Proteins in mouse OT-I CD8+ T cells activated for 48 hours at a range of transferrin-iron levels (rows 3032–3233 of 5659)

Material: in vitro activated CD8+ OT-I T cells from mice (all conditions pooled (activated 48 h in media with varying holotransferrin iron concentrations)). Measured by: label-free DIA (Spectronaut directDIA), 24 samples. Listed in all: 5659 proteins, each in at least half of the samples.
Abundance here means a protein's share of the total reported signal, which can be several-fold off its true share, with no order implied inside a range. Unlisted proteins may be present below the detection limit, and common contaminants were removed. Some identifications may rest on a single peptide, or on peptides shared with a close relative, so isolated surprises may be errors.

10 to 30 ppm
Lysophosphatidylserine lipase ABHD12 (Abhd12) [Q99LR1]; Apoptosis-enhancing nuclease (Aen) [Q9CZI9]; 1-acyl-sn-glycerol-3-phosphate acyltransferase delta (Agpat4) [Q8K4X7]; RAC-beta serine/threonine-protein kinase (Akt2) [Q60823]; Delta-1-pyrroline-5-carboxylate dehydrogenase, mitochondrial (Aldh4a1) [Q8CHT0]; Ankyrin repeat and LEM domain-containing protein 2 (Ankle2) [Q6P1H6]; Annexin A5 (Anxa5) [P48036]; AP-3 complex subunit mu-1 (Ap3m1) [Q9JKC8]; AP-3 complex subunit sigma-1 (Ap3s1) [Q9DCR2]; Rho GTPase-activating protein 15 (Arhgap15) [Q811M1]; Rho GTPase-activating protein 4 (Arhgap4) [Q80Z68]; AT-rich interactive domain-containing protein 1B (Arid1b) [E9Q4N7]; Armadillo repeat-containing protein 1 (Armc1) [Q9D7A8]; Activating signal cointegrator 1 complex subunit 1 (Ascc1) [Q9D8Z1]; Phospholipid-transporting ATPase IF (Atp11b) [Q6DFW5]; V-type proton ATPase subunit C 1 (Atp6v1c1) [Q9Z1G3].
BRISC and BRCA1-A complex member 2 (Babam2) [Q8K3W0]; Capping protein, Arp2/3 and myosin-I linker protein 2 (Carmil2) [Q3V3V9]; E3 ubiquitin-protein ligase Hakai (Cbll1) [Q9JIY2]; 3-oxoacyl-[acyl-carrier-protein] reductase (Cbr4) [Q91VT4]; E3 SUMO-protein ligase CBX4 (Cbx4) [O55187]; Cerebral cavernous malformations protein 2 homolog (Ccm2) [Q8K2Y9]; T-cell surface glycoprotein CD3 delta chain (Cd3d) [P04235]; T-cell surface glycoprotein CD3 gamma chain (Cd3g) [P11942]; Cell division cycle-associated protein 2 (Cdca2) [Q14B71]; Sororin (Cdca5) [Q9CPY3]; Cyclin-dependent kinase 13 (Cdk13) [Q69ZA1]; Chromodomain Y-like protein 2 (Cdyl2) [Q9D5D8]; Centrosomal protein 43 (Cep43) [Q66JX5]; Inhibitor of nuclear factor kappa-B kinase subunit alpha (Chuk) [Q60680]; Cold-inducible RNA-binding protein (Cirbp) [P60824]; Centriolin (Cntrl) [A2AL36].
Bifunctional coenzyme A synthase (Coasy) [Q9DBL7]; Ubiquinone biosynthesis monooxygenase COQ6, mitochondrial (Coq6) [Q8R1S0]; Heme A synthase COX15 (Cox15) [Q8BJ03]; Carnitine O-palmitoyltransferase 2, mitochondrial (Cpt2) [P52825]; Cytoplasmic tRNA 2-thiolation protein 2 (Ctu2) [Q3U308]; CXXC motif containing zinc binding protein (Czib) [Q8BHG2]; DDB1- and CUL4-associated factor 7 (Dcaf7) [P61963]; Probable ATP-dependent RNA helicase DDX28 (Ddx28) [Q9CWT6]; Dehydrogenase/reductase SDR family member 1 (Dhrs1) [Q99L04]; Dynein axonemal assembly factor 10 (Dnaaf10) [Q8BGF3]; DnaJ homolog subfamily A member 4 (Dnaja4) [Q9JMC3]; DnaJ homolog subfamily C member 15 (Dnajc15) [Q78YY6]; Cytoplasmic dynein 1 light intermediate chain 2 (Dync1li2) [Q6PDL0]; Ethylmalonyl-CoA decarboxylase (Echdc1) [Q9D9V3]; Evolutionarily conserved signaling intermediate in Toll pathway, mitochondrial (Ecsit) [Q9QZH6]; ETS-related transcription factor Elf-1 (Elf1) [Q60775].
Embigin (Emb) [P21995]; Epithelial-stromal interaction protein 1 (Epsti1) [Q8VDI1]; Exocyst complex component 6 (Exoc6) [Q8R313]; Fatty-acid amide hydrolase 1 (Faah) [O08914]; Lysosomal acid glucosylceramidase (Gba1) [P17439]; Golgi-specific brefeldin A-resistance guanine nucleotide exchange factor 1 (Gbf1) [Q6DFZ1]; Guanylate-binding protein 3 (Gbp3) [Q61107]; Ribosome-releasing factor 2, mitochondrial (Gfm2) [Q8R2Q4]; GTPase IMAP family member 1 (Gimap1) [P70224]; DNA replication complex GINS protein PSF3 (Gins3) [Q9CY94]; Glutaredoxin-related protein 5, mitochondrial (Glrx5) [Q80Y14]; Golgi SNAP receptor complex member 2 (Gosr2) [O35166]; GPALPP motifs-containing protein 1 (Gpalpp1) [Q69ZC8]; H-2 class I histocompatibility antigen, Q7 alpha chain (H2-Q7) [P14429]; HAUS augmin-like complex subunit 1 (Haus1) [Q8BHX1]; HAUS augmin-like complex subunit 3 (Haus3) [Q8QZX2].
(3R)-3-hydroxyacyl-CoA dehydrogenase (Hsd17b8) [P50171]; Heat shock 70 kDa protein 4L (Hspa4l) [P48722]; Interferon-related developmental regulator 1 (Ifrd1) [P19182]; Zinc finger protein Aiolos (Ikzf3) [O08900]; Inositol monophosphatase 1 (Impa1) [O55023]; Importin-8 (Ipo8) [Q7TMY7]; Tyrosine-protein kinase ITK/TSK (Itk) [Q03526]; Kinesin light chain 1 (Klc1) [O88447]; Serine beta-lactamase-like protein LACTB, mitochondrial (Lactb) [Q9EP89]; Ragulator complex protein LAMTOR2 (Lamtor2) [Q9JHS3]; Ragulator complex protein LAMTOR3 (Lamtor3) [O88653]; LIM domain-containing protein 1 (Limd1) [Q9QXD8]; LYR motif-containing protein 4 (Lyrm4) [Q8K215]; Mannosyl-oligosaccharide 1,2-alpha-mannosidase IA (Man1a1) [P45700]; Mannosyl-oligosaccharide 1,2-alpha-mannosidase IB (Man1a2) [P39098]; Lysosomal alpha-mannosidase (Man2b1) [O09159].
MAP7 domain-containing protein 1 (Map7d1) [A2AJI0]; MARCKS-related protein (Marcksl1) [P28667]; Induced myeloid leukemia cell differentiation protein Mcl-1 homolog (Mcl1) [P97287]; Protein MCM10 homolog (Mcm10) [Q0VBD2]; Mapk-regulated corepressor-interacting protein 1 (Mcrip1) [Q3UGS4]; Mediator of RNA polymerase II transcription subunit 4 (Med4) [Q9CQA5]; Menin (Men1) [O88559]; Protein MON2 homolog (Mon2) [Q80TL7]; 55 kDa erythrocyte membrane protein (Mpp1) [P70290]; Large ribosomal subunit protein uL16m (Mrpl16) [Q99N93]; Large ribosomal subunit protein bL20m (Mrpl20) [Q9CQL4]; Large ribosomal subunit protein bL27m (Mrpl27) [Q99N92]; Large ribosomal subunit protein mL48 (Mrpl48) [Q8JZS9]; Small ribosomal subunit protein uS17m (Mrps17) [Q9CQE3]; Small ribosomal subunit protein uS2m (Mrps2) [Q924T2]; Small ribosomal subunit protein bS21m (Mrps21) [P58059].
Myosin, light chain 12A, regulatory, non-sarcomeric (Myl12a) [D3YV37]; N-alpha-acetyltransferase 16, NatA auxiliary subunit (Naa16) [Q9DBB4]; N-alpha-acetyltransferase 40 (Naa40) [Q8VE10]; Nuclear factor related to kappa-B-binding protein (Nfrkb) [Q6PIJ4]; NK-tumor recognition protein (Nktr) [P30415]; Neurolysin, mitochondrial (Nln) [Q91YP2]; Protein NLRC5 (Nlrc5) [C3VPR6]; Neurogenic locus notch homolog protein 1 (Notch1) [Q01705]; Nuclear exosome regulator NRDE2 (Nrde2) [Q80XC6]; Histone-lysine N-methyltransferase NSD3 (Nsd3) [Q6P2L6]; Non-structural maintenance of chromosomes element 4 (Nsmce4a) [G3XA30]; NudC domain-containing protein 2 (Nudcd2) [Q9CQ48]; Deubiquitinase OTUD6B (Otud6b) [Q8K2H2]; Mitochondrial inner membrane protein OXA1L (Oxa1l) [Q8BGA9]; Programmed cell death protein 1 (Pdcd1) [Q02242]; Programmed cell death protein 4 (Pdcd4) [Q61823].
CDP-diacylglycerol--glycerol-3-phosphate 3-phosphatidyltransferase, mitochondrial (Pgs1) [Q8BHF7]; GPI-anchor transamidase component PIGU (Pigu) [Q8K358]; PIN2/TERF1-interacting telomerase inhibitor 1 (Pinx1) [Q9CZX5]; Phospholipid scramblase 1 (Plscr1) [Q9JJ00]; DNA-directed RNA polymerase I subunit RPA43 (Polr1f) [Q78WZ7]; DNA-directed RNA polymerase II subunit RPB9 (Polr2i) [P60898]; Ribonuclease P protein subunit p29 (Pop4) [Q9CR08]; Protein phosphatase methylesterase 1 (Ppme1) [Q8BVQ5]; Protein kinase C eta type (Prkch) [P23298]; Serine/threonine-protein kinase D2 (Prkd2) [Q8BZ03]; Pre-mRNA-splicing factor 18 (Prpf18) [Q8BM39]; PH and SEC7 domain-containing protein 4 (Psd4) [Q8BLR5]; Proteasome assembly chaperone 3 (Psmg3) [Q9CZH3]; Serine/threonine-protein phosphatase 2A activator (Ptpa) [P58389]; tRNA pseudouridine synthase Pus10 (Pus10) [Q9D3U0]; Pyrroline-5-carboxylate reductase 3 (Pycr3) [Q9DCC4].
Uncharacterized protein FLJ45252 homolog (Q6PIU9); Transcriptional regulator QRICH1 (Qrich1) [Q3UA37]; Rab GTPase-activating protein 1-like (Rabgap1l) [A6H6A9]; DNA repair protein RAD51 homolog 1 (Rad51) [Q08297]; Ras GTPase-activating protein 2 (Rasa2) [P58069]; Retinoblastoma-like protein 1 (Rbl1) [Q64701]; RNA-binding protein 33 (Rbm33) [Q9CXK9]; RNA-binding protein 45 (Rbm45) [Q8BHN5]; RNA-binding motif, single-stranded-interacting protein 1 (Rbms1) [Q91W59]; E3 ubiquitin-protein ligase RBX1 (Rbx1) [P62878]; Reticulocalbin-1 (Rcn1) [Q05186]; Reticulocalbin-2 (Rcn2) [Q8BP92]; ATP-dependent DNA helicase Q1 (Recql) [Q9Z129]; Reticulophagy regulator 3 (Retreg3) [Q9CQV4]; Raftlin (Rftn1) [Q6A0D4]; RING finger protein 214 (Rnf214) [Q8BFU3].
E3 ubiquitin-protein ligase RNF31 (Rnf31) [Q924T7]; Retinitis pigmentosa 9 protein homolog (rp9) [P97762]; Protein S100-A10 (S100a10) [P08207]; Lathosterol oxidase (Sc5d) [O88822]; Sec1 family domain-containing protein 2 (Scfd2) [Q8BTY8]; N-terminal kinase-like protein (Scyl1) [Q9EQC5]; Stromal cell-derived factor 2 (Sdf2) [Q9DCT5]; Protein transport protein Sec23A (Sec23a) [Q01405]; Protein sel-1 homolog 1 (Sel1l) [Q9Z2G6]; Splicing factor, suppressor of white-apricot homolog (Sfswap) [Q3USH5]; NAD-dependent protein deacetylase sirtuin-1 (Sirt1) [Q923E4]; Histone RNA hairpin-binding protein (Slbp) [P97440]; Solute carrier family 2, facilitated glucose transporter member 1 (Slc2a1) [P17809]; Zinc transporter ZIP10 (Slc39a10) [Q6P5F6]; Cationic amino acid transporter 3 (Slc7a3) [P70423]; Sodium/hydrogen exchanger 8 (Slc9a8) [Q8R4D1].
Stromal membrane-associated protein 2 (Smap2) [Q7TN29]; Nonsense-mediated mRNA decay factor SMG8 (Smg8) [Q8VE18]; Synaptosomal-associated protein 29 (Snap29) [Q9ERB0]; Msx2-interacting protein (Spen) [Q62504]; Snf2-related CREBBP activator protein (Srcap) [A0A087WNL7]; Single-stranded DNA-binding protein, mitochondrial (Ssbp1) [Q9CYR0]; Translocon-associated protein subunit gamma (Ssr3) [Q9DCF9]; STE20/SPS1-related proline-alanine-rich protein kinase (Stk39) [Q9Z1W9]; Syntaxin-8 (Stx8) [O88983]; Syntaxin-binding protein 3 (Stxbp3) [Q60770]; Switch-associated protein 70 (Swap70) [Q6A028]; TATA-box-binding protein-associated factor 4 (Taf4) [A0A2I3BPN6]; Transcription initiation factor TFIID subunit 5 (Taf5) [Q8C092]; RISC-loading complex subunit TARBP2 (Tarbp2) [P97473]; Testis-expressed protein 30 (Tex30) [Q3TUU5]; Mitochondrial import inner membrane translocase subunit Tim8 B (Timm8b) [P62077].
Triokinase/FMN cyclase (Tkfc) [Q8VC30]; Talin-2 (Tln2) [Q71LX4]; Transmembrane protein 192 (Tmem192) [Q9CXT7]; Transmembrane protein 43 (Tmem43) [Q9DBS1]; Transmembrane protein 70, mitochondrial (Tmem70) [Q921N7]; TNF receptor-associated factor 1 (Traf1) [P39428]; Three-prime repair exonuclease 1 (Trex1) [Q91XB0]; Tripartite motif-containing protein 30A (Trim30a) [P15533]; tRNA methyltransferase 10 homolog A (Trmt10a) [Q8C1Z8]; Transient receptor potential cation channel subfamily V member 2 (Trpv2) [Q9WTR1]; Transcription termination factor 2 (Ttf2) [Q5NC05]; Tubulin--tyrosine ligase-like protein 12 (Ttll12) [Q3UDE2]; Cytochrome b-c1 complex subunit 10 (Uqcr11) [Q9CPX8]; Vacuolar protein sorting-associated protein 11 homolog (Vps11) [Q91W86]; Intermembrane lipid transfer protein VPS13A (Vps13a) [Q5H8C4]; Vacuolar protein sorting-associated protein 28 homolog (Vps28) [Q9D1C8].
Serine/threonine-protein kinase VRK3 (Vrk3) [Q8K3G5]; WW domain-containing adapter protein with coiled-coil (Wac) [Q924H7]; tRNA (guanine-N(7)-)-methyltransferase non-catalytic subunit WDR4 (Wdr4) [Q9EP82]; Integrator complex assembly factor WDR73 (Wdr73) [Q9CWR1]; Protein YIPF3 (Yipf3) [Q3UDR8]; Synaptobrevin homolog YKT6 (Ykt6) [Q9CQW1]; Zinc finger matrin-type protein 2 (Zmat2) [Q9CPW7]; Zinc finger MYM-type protein 2 (Zmym2) [Q9CU65]; NFX1-type zinc finger-containing protein 1 (Znfx1) [Q8R151]; Outer kinetochore KNL1 complex subunit ZWINT (Zwint) [Q9CQU5].